**PROCR Endothelial protein C receptor in Canis lupus**

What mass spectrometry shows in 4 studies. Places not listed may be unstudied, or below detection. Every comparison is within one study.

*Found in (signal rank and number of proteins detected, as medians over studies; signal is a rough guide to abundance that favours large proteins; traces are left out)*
endothelial colony-forming cells — #140 of 7200 (1 study)
cerebrospinal fluid — #620 of 1000 (1 study)
mammary tumor — #910 of 2000 (1 study)

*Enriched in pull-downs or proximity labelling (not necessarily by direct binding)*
anti-GFP pull-downs from MDCK-C7 cells expressing tagged human claudins or GFP; claudin 18.2 pull-down vs GFP alone: quantified only in Claudin 18.2 (n=4)